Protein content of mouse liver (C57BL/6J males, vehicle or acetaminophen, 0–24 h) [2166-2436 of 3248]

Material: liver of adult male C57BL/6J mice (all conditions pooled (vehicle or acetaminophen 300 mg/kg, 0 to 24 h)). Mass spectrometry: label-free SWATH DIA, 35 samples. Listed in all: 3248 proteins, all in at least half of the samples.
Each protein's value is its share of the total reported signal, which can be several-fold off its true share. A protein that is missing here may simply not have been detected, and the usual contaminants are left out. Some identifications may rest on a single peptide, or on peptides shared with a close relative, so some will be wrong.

| gene name | amount (ppm) |
| --- | --- |
| Usp14 | 62 |
| Stra6l | 62 |
| Gpam | 62 |
| Mindy1 | 62 |
| Rab5b | 61 |
| Mical3 | 61 |
| Ppfibp1 | 61 |
| Gstm6 | 61 |
| Cmas | 61 |
| Cux1 | 61 |
| Emc7 | 61 |
| Umps | 61 |
| Gigyf2 | 61 |
| Nudt21 | 61 |
| Srsf11 | 61 |
| Rcc2 | 61 |
| Gdi1 | 61 |
| P4ha1 | 61 |
| Vps25 | 61 |
| Prelp | 61 |
| Casp6 | 61 |
| Nop2 | 61 |
| Tsga10ip | 61 |
| Cyp2u1 | 60 |
| Crat | 60 |
| Mpp1 | 60 |
| Nrdc | 60 |
| Sirt2 | 60 |
| Cfh | 60 |
| Mecr | 60 |
| Amt | 60 |
| Twf1 | 60 |
| Slc16a1 | 60 |
| Dffa | 60 |
| Aimp2 | 60 |
| Nup93 | 60 |
| Grk6 | 59 |
| Col6a5 | 59 |
| Rasip1 | 59 |
| Rabl3 | 59 |
| Rgl3 | 59 |
| Tlr3 | 59 |
| Ppp1r3b | 59 |
| Ppme1 | 59 |
| Itih4 | 59 |
| Epb41 | 59 |
| Phka2 | 59 |
| Vps35 | 59 |
| Slc25a21 | 59 |
| Parp1 | 59 |
| Asap1 | 59 |
| Inhca | 59 |
| Tsfm | 59 |
| Col2a1 | 59 |
| Tmem14c | 58 |
| Mmab | 58 |
| H2ax | 58 |
| Timm9 | 58 |
| Cobll1 | 58 |
| Itgb3 | 58 |
| Adh4 | 58 |
| Dhfr | 58 |
| Inpp1 | 58 |
| Akap13 | 58 |
| Ighg3 | 58 |
| Serping1 | 58 |
| Cd36 | 58 |
| Rps25 | 58 |
| Tmem63b | 58 |
| Stoml2 | 58 |
| Gbp2 | 58 |
| Cdh2 | 58 |
| Anxa11 | 57 |
| Ptcd3 | 57 |
| Pfkm | 57 |
| Stam | 57 |
| Cyp2c37 | 57 |
| Dpp3 | 57 |
| Cdk13 | 57 |
| Ube3c | 57 |
| Tanc1 | 57 |
| Slc25a1 | 57 |
| Pm20d1 | 57 |
| Pdk1 | 57 |
| Ipo11 | 57 |
| Plekha6 | 57 |
| Ufd1 | 57 |
| Gtf3c1 | 57 |
| Atp5f1d | 56 |
| Abcf3 | 56 |
| Pdcd6 | 56 |
| Ddx3y | 56 |
| Ppfibp2 | 56 |
| Snx33 | 56 |
| Clic4 | 56 |
| Srrt | 56 |
| Sh3bgrl | 56 |
| Ewsr1 | 56 |
| Mrpl24 | 56 |
| Gtf3c4 | 56 |
| Bloc1s3 | 56 |
| Arl1 | 56 |
| Pfas | 56 |
| Mtap | 56 |
| Clmn | 56 |
| Larp4 | 56 |
| Lta4h | 56 |
| Erbin | 56 |
| Hprt1 | 55 |
| Hamp2/Hamp | 55 |
| Cog1 | 55 |
| Stx17 | 55 |
| Sec24b | 55 |
| Rab8a | 55 |
| Hgs | 55 |
| Itsn1 | 55 |
| Mvp | 55 |
| Nbr1 | 55 |
| Stub1 | 55 |
| Mycbp2 | 55 |
| Pals2 | 55 |
| Atad2b | 55 |
| Nedd4 | 55 |
| Caprin1 | 55 |
| Taco1 | 55 |
| Tor1aip2 | 54 |
| Timm8a1 | 54 |
| Cask | 54 |
| Eefsec | 54 |
| Hsd17b11 | 54 |
| Hcls1 | 54 |
| Mideas | 54 |
| Anpep | 54 |
| Tbc1d8b | 54 |
| Skt | 54 |
| Mrpl15 | 54 |
| Lsm6 | 54 |
| Nemf | 54 |
| Rmnd5a | 54 |
| Rab5c | 54 |
| Parp14 | 54 |
| Ctnna1 | 54 |
| Apip | 54 |
| Xrcc5 | 54 |
| Tubb5 | 54 |
| Adss2 | 54 |
| Kars1 | 54 |
| Hmgb1 | 54 |
| Slc38a4 | 54 |
| Csrp1 | 54 |
| Mrpl32 | 54 |
| Snx5 | 54 |
| Mtx2 | 54 |
| Rprd2 | 54 |
| Lrpap1 | 53 |
| Ppid | 53 |
| Fcsk | 53 |
| Mup20 | 53 |
| Gba2 | 53 |
| Eif4e | 53 |
| Naa35 | 53 |
| Csnk1g3 | 53 |
| Pin1 | 53 |
| Dynlrb1 | 53 |
| Eif4h | 53 |
| Rasa1 | 53 |
| Dnajb11 | 53 |
| Ppp6c | 53 |
| Parp10 | 53 |
| Ethe1 | 53 |
| Pacsin3 | 52 |
| Tmed5 | 52 |
| Psmd7 | 52 |
| Asah1 | 52 |
| Gmppb | 52 |
| Ubap2l | 52 |
| Plscr1 | 52 |
| Sod3 | 52 |
| Npc1 | 52 |
| Mcrip1 | 52 |
| Snrpb/Snrpn | 52 |
| Stbd1 | 52 |
| Tars2 | 52 |
| Hdac1 | 52 |
| Lama5 | 51 |
| Vps45 | 51 |
| Cotl1 | 51 |
| Wars1 | 51 |
| Pcyox1 | 51 |
| Btaf1 | 51 |
| Afmid | 51 |
| Dnaja3 | 51 |
| Serpina1b | 51 |
| Bco2 | 51 |
| Tjp2 | 51 |
| Lxn | 51 |
| Btd | 51 |
| Ppp4r3a | 51 |
| Npc2 | 51 |
| Rpl27 | 51 |
| P18528 | 51 |
| Prps1 | 50 |
| Vps4b | 50 |
| Mybpc1 | 50 |
| Tspan9 | 50 |
| Slc3a2 | 50 |
| Cnn2 | 50 |
| Carhsp1 | 50 |
| Abcd1 | 50 |
| Mrps17 | 50 |
| Myh10 | 50 |
| Chid1 | 50 |
| Gramd2b | 50 |
| Plin3 | 50 |
| Akap12 | 50 |
| Lyrm7 | 50 |
| Psme3 | 50 |
| Flad1 | 50 |
| Lgmn | 50 |
| Gusb | 50 |
| Trmt6 | 50 |
| Cryzl1 | 50 |
| Lgals3 | 49 |
| Zhx3 | 49 |
| Ap1b1 | 49 |
| Crls1 | 49 |
| Snu13 | 49 |
| Rbm25 | 49 |
| Tra2b | 49 |
| Faah | 49 |
| Slco2b1 | 49 |
| Trip12 | 49 |
| Nfs1 | 49 |
| Prkra | 49 |
| Sgk3 | 49 |
| Clpb | 49 |
| Pik3ca | 49 |
| Oxnad1 | 49 |
| Emc8 | 49 |
| Gnai2 | 49 |
| Ap1g1 | 49 |
| Mcm2 | 49 |
| Chp1 | 49 |
| Eif2b3 | 49 |
| Nav2 | 49 |
| Kgd4 | 48 |
| Exosc9 | 48 |
| Sorbs1 | 48 |
| Dcn | 48 |
| Deptor | 48 |
| Mrps28 | 48 |
| Ezr | 48 |
| Srsf10 | 48 |
| Tpp2 | 48 |
| Fyco1 | 48 |
| Myl12b | 48 |
| Cnbp | 48 |
| Purb | 48 |
| Mup14 | 48 |
| Tcof1 | 48 |
| Virma | 48 |
| Gmps | 48 |
| Eif2s3x | 47 |
| Arhgdia | 47 |
| Nherf2 | 47 |
| Tom1l2 | 47 |
| Ndufb1 | 47 |
| Dus3l | 47 |
| Ppp1r12c | 47 |
| Blvra | 47 |
| Tefm | 47 |